== Q8C3W1 Uncharacterized protein C1orf198 homolog, Mus musculus ==

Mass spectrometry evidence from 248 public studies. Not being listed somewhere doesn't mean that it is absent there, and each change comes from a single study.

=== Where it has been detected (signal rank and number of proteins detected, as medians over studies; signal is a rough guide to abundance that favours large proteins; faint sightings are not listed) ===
* glomeruli — #930 of 9700 (1 study)
* kidney glomerulus — #1200 of 8800 (1 study)
* midbrain — #980 of 5100 (1 study)
* aortic arch — #700 of 1900 (2 studies, 620 to 790)
* forebrain — #1400 of 7600 (1 study)
* aorta — #1000 of 3600 (5 studies, 400 to 1300)
* hepatoma cells — #1700 of 8600 (1 study)
* astrocytes — #1500 of 6800 (2 studies, 1100 to 1900)
* glomerulus — #1400 of 5100 (4 studies, 560 to 2200)
* lung fibroblasts — #1700 of 7100 (1 study)
* NIH-3T3 cells — #1600 of 6200 (4 studies, 1400 to 3400)
* hypothalamus — #1200 of 3600 (8 studies, middle half 1200 to 1300)
* spinal cord stem cell cultures — #1900 of 7700 (1 study)
* olfactory bulb — #1200 of 3200 (2 studies, 1000 to 1400)
* podocytes — #2000 of 7400 (1 study)
* embryonic fibroblasts — #1900 of 5900 (20 studies, middle half 1700 to 2700)
* Pfa1 cells — #1600 of 4100 (1 study)
* pericytes — #1700 of 5000 (1 study)
* fibroblasts — #2300 of 7900 (1 study)
* aortic root — #1300 of 2400 (1 study)
* cerebral microvessels — #1300 of 2300 (1 study)
* ventral tegmental area — #1500 of 3200 (1 study)
* skin fibroblasts — #2000 of 5400 (1 study)
* spinal cord — #1600 of 3400 (4 studies, 940 to 2100)
* cerebellum — #2200 of 6000 (5 studies, 1500 to 3200)
* thalamus — #2700 of 8800 (1 study)
* cortical GFP-negative cells — #2000 of 4700 (1 study)
* brain — #2200 of 5800 (31 studies, middle half 1700 to 2800)
* spleen — #2400 of 7000 (8 studies, middle half 1800 to 2900)
* hippocampus — #2000 of 4800 (26 studies, middle half 1600 to 2400)
* MEF cells — #2100 of 5100 (1 study)
* cerebral cortex — #2300 of 5600 (12 studies, middle half 1800 to 2500)
* corpus callosum — #2200 of 5100 (2 studies, 1900 to 2500)
* hippocampal neurons — #2800 of 8000 (1 study)
* granulosa cells — #1800 of 3200 (1 study)
* lung — #2600 of 6400 (12 studies, middle half 1900 to 2700)
* mesangial cells — #1900 of 3500 (1 study)
* E0771 cells — #2700 of 6000 (1 study)
* thoracic aorta — #3100 of 7900 (1 study)
* brain endothelial cells — #2600 of 5500 (3 studies, 1800 to 2900)
* muscle stem cells — #2900 of 6900 (1 study)
* pancreatic islets — #3200 of 8400 (3 studies, 3200 to 3500)
* microglia — #3200 of 8300 (2 studies, 2700 to 3800)
* visceral adipose tissue — #2800 of 6300 (2 studies, 2100 to 3500)
* mIMCD3 cells — #2600 of 5400 (1 study)
* skeletal muscle — #2600 of 5100 (2 studies, 2200 to 3000)
* brainstem — #2100 of 3300 (1 study)
* cardiac outflow tract — #2900 of 6200 (1 study)
* muscle — #2200 of 3500 (1 study)
* striatum — #2600 of 5100 (5 studies, 1400 to 3700)
* cortex — #2400 of 4200 (3 studies, 340 to 2700)
* dentate gyrus — #2600 of 4700 (1 study)
* cortical neurons — #3000 of 6000 (5 studies, 1900 to 4000)
* cortical neurons (Mus musculus with West Nile virus) — #2700 of 4800 (1 study)
* small cell lung cancer cells — #2900 of 5700 (1 study)
* heart — #2600 of 4600 (13 studies, middle half 2100 to 3500)
* circle of Willis — #2400 of 4000 (1 study)
* subcutaneous adipose tissue — #3700 of 8700 (1 study)
* embryo head — #3400 of 7400 (1 study)
* C2C12 myotubes — #3000 of 5300 (2 studies, 2100 to 3800)
* retina — #3200 of 6100 (2 studies, 2800 to 3600)
* hepatocytes — #3000 of 5300 (2 studies, 1600 to 4500)
* B16-F10 cells — #3600 of 7400 (1 study)
* neocortex — #3000 of 5100 (1 study)
* spinal cord neural stem cells — #3100 of 5400 (1 study)
* embryonic cerebral cortex — #3300 of 6200 (2 studies, 3200 to 3400)
* large intestine — #3600 of 7300 (1 study)
* stomach — #3700 of 7700 (3 studies, 3000 to 5100)
* prefrontal cortex — #3100 of 5100 (3 studies, 2300 to 3700)
* heart left ventricle — #2800 of 4200 (1 study)
* testis — #4100 of 8900 (2 studies, 3700 to 4500)
* tenocytes — #3500 of 6200 (1 study)
* colon — #3500 of 6100 (4 studies, 2000 to 5000)
* C2C12 cells — #3500 of 6100 (2 studies, 2800 to 4300)
* kidney — #3700 of 6700 (9 studies, middle half 2900 to 4400)
* nucleus accumbens — #3400 of 5400 (1 study)
* colon epithelial cells — #3200 of 4700 (1 study)
* kidney tubules — #3600 of 6100 (2 studies)
* primary myoblasts — #3600 of 6000 (1 study)
* CD8+ T cells — #4200 of 7700 (1 study)
* embryonic stem cells — #3900 of 6400 (1 study)
* liver — #3900 of 6500 (14 studies, middle half 3300 to 4400)
* gonadal adipose tissue — #3900 of 6400 (1 study)
* subcutaneous white adipose tissue — #4100 of 7100 (2 studies, 3600 to 4600)
* brown adipose tissue — #4500 of 7900 (1 study)
* neuroblastoma tumor — #4600 of 8200 (2 studies, 3200 to 6000)
* diaphragm — #4000 of 6100 (1 study)
* colon epithelium (Mus musculus with Citrobacter rodentium) — #4300 of 6300 (1 study)
* somites — #4800 of 7500 (1 study)
* hippocampal graft (Homo sapiens with Mus musculus) — #5000 of 7600 (1 study)
* anterior presomitic mesoderm — #4900 of 7500 (1 study)
* BV-2 cells — #5100 of 8100 (1 study)
* cultured microglia — #4800 of 7000 (1 study)
* gonadal white adipocytes — #5300 of 7600 (1 study)

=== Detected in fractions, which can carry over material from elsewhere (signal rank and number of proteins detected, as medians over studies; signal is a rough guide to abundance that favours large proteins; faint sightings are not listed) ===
* brain endothelial cells, extracellular vesicles — #72 of 4900 (1 study)
* brain and spinal cord, myelin — #490 of 4400 (1 study)
* cerebral cortex, synaptoneurosomes — #1800 of 8600 (1 study)
* inferior colliculus, synaptosome-enriched P2 fraction — #1400 of 4700 (1 study)

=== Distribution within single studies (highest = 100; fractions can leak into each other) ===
* mesangial cells 100, podocytes 70, glomerular endothelial cells 26
* microglia 100, BV-2 cells 40, cultured microglia 39
* brain 100, kidney 41, liver 38
* brain 100, spleen 65, heart 48, kidney 47, down to bone marrow 14

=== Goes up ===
* splenic CD23+ B cells from mice, purified and stimulated in vitro; TLR9 ligand added vs none, in wild-type B cells stimulated with anti-IgM and anti-CD40: 1.3-fold (n=4)
* brain of C57BL/6J mice; 4 weeks vs 1 week of age: 1.5-fold (n=9)
* interscapular brown adipose tissue of mice; high-fat diet vs normal chow diet: 1.3-fold (n=4)
* mouse embryonic stem cells (E14TG2a) differentiated towards epiblast-like cells; 72 h of epiblast-like cell induction vs untreated: quantified only in 72 h (n=4)
* kidney of adult mice; unilateral ureteral obstruction vs sham operation: quantified only in UUO (n=5)
* liver of male C57BL/6 mice; CCl4 vs olive oil control: 1.6-fold (n=3)
* mouse macrophages in culture; Neisseria OMVs (50 µg/mL, 24 h) vs PBS: 2.3-fold (n=3)
* cultured primary mouse mast cells; IL-4 vs untreated: 1.7-fold (n=4)
* cultured primary mouse mast cells; IgE and IL-4 vs untreated: 1.9-fold (n=4)
* cultured primary mouse mast cells; IL-4 and IL-33 vs untreated: 1.8-fold (n=4)
* cultured primary mouse mast cells; IgE, IL-4 and IL-33 vs untreated: 1.6-fold (n=4)
* mouse NIH/3T3 fibroblasts; cycloheximide vs control: 1.9-fold (n=4)

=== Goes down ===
* aorta arch of adult male Ldlr-/- mice; high-fat diet vs normal chow diet: 1.6-fold (n=5)
* C2C12 mouse myotubes; sorafenib vs DMSO: 4.6-fold (n=3)
* primary CD4+ T cells from mice transduced with an empty vector; CD3/CD28 activation for 48 h vs non-stimulated, empty vector: 1.9-fold (n=4)
* decellularized extracellular matrix of colon from mice; DSS colitis day 10 vs healthy: 3.3-fold (n=5)
* decellularized extracellular matrix of colon from mice; DSS colitis day 38 vs healthy: 3.2-fold (n=5)
* mouse embryonic fibroblasts and early iPSC colonies during reprogramming with Yamanaka factors; CYLD-deficient vs wild-type, day 3 of reprogramming: 1.6-fold (n=3)
* mouse embryonic fibroblasts and early iPSC colonies during reprogramming with Yamanaka factors; CYLD-deficient vs wild-type, day 4 of reprogramming: 1.7-fold (n=3)
* 46C mouse embryonic stem cells; 2i + LIF medium vs serum + LIF medium: 1.5-fold (n=2)
* mouse Hepa1-6 hepatoma cells; 6-AN/Cys@ZIF-8 (24 h) vs untreated: 1.7-fold (n=4)
* kidney of C57BL/6J mice; 4 weeks vs 1 week of age: 1.6-fold (n=10)
* liver of male C57BL/6 mice; NPLC0393 vs no NPLC0393, both with CCl4: 1.4-fold (n=3)
* mouse embryonic fibroblast (MEF) cells; osmotic stress (sucrose 450 mosm/L, 24 h) vs control medium, both mock transfected: 1.8-fold (n=5)
* mouse embryonic fibroblast (MEF) cells; osmotic stress (sucrose 450 mosm/L, 24 h) vs control medium, both Bpgm knockdown: 2.1-fold (n=5)
* pancreatic islets of female mice; beta-cell Vps41 knockout vs floxed control: 2.3-fold (n=3)
* cultured NG2-positive pericytes from mouse skin; siRNA knockdown vs negative control siRNA: 1.8-fold (n=3)
* primary hepatocytes isolated from liver of adult male C57BL/6NTac mice and 2D-cultured vs liver of adult male C57BL/6NTac mice; 24 h 2D culture of primary hepatocytes vs whole liver: 3.6-fold (n=8)

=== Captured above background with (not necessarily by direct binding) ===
* streptavidin pull-downs of biotinylated proteins from cortex of adult mice with astrocyte-specific AAV expression; astrocyte TurboID pull-down vs tdTomato control pull-down, both PBS-injected: 25-fold (n=3)
* streptavidin pull-downs of biotinylated proteins from cortex of adult mice with astrocyte-specific AAV expression; astrocyte TurboID pull-down vs tdTomato control pull-down, both LPS-injected: 38-fold (n=3)

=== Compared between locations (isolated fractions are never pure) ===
* Mus musculus; GFP-positive interneurons vs GFP-negative cells, both sham: 2.9-fold lower (n=6)
* Mus musculus; kidney vs brain: 2.5-fold lower (n=2)
* Mus musculus nuclear extract; kidney vs liver, ZT4: 2.1-fold higher (n=3)
* Mus musculus nuclear extract; kidney vs liver, ZT7: 1.5-fold higher (n=3)
* Mus musculus; liver vs brain: 2.7-fold lower (n=2)
* Mus musculus nuclear extract; lung vs liver, ZT7: 2.6-fold higher (n=3)
* Mus musculus nuclear extract; lung vs liver, ZT10: 3.5-fold higher (n=3)
* Mus musculus; mesangial cells vs endothelial cells: 3.8-fold higher (n=5)
* Mus musculus; pDC vs cDC2: 6.3-fold higher (n=4)
* Mus musculus; podocytes vs endothelial cells: 2.3-fold higher (n=5)

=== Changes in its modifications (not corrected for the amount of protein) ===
* S176 phosphorylation (Q8C3W1): mouse Ba/F3 pro-B cells expressing JAK2; JAK2 V617F vs wild-type JAK2, both untreated: quantified only in WT untreated (n=4)
* S176 phosphorylation (Q8C3W1): brain (anterior left hemisphere) of mice; P301S (PS19) tauopathy model vs wild type: 1.6-fold higher (n=4)
* S176 phosphorylation (Q8C3W1): immortalised PER2::LUC mouse embryonic fibroblasts; 9 µM SP600125 (24 h) vs vehicle: 2.7-fold lower (n=4)
* S278 phosphorylation (Q8C3W1): mouse Ba/F3 pro-B cells expressing JAK2; ruxolitinib and EPO vs EPO alone, wild-type JAK2: quantified only in WT EPO (n=4)
* S278 phosphorylation (Q8C3W1): mouse Ba/F3 cells expressing FLT3-ITD with the insertion in the juxtamembrane domain; quizartinib (24 h) vs untreated: 1.6-fold lower (n=4)
* S278 phosphorylation (Q8C3W1): quiescent primary lung fibroblasts from mice, grown to confluence in culture; 450 mOsm/l medium vs 350 mOsm/l control, both at 37 °C: 1.5-fold lower (n=2)
* S37 phosphorylation (Q8C3W1): mouse embryonic stem cells grown in SILAC medium; etoposide (0.5 µM, 4 h) vs untreated: 4.8-fold lower (n=2)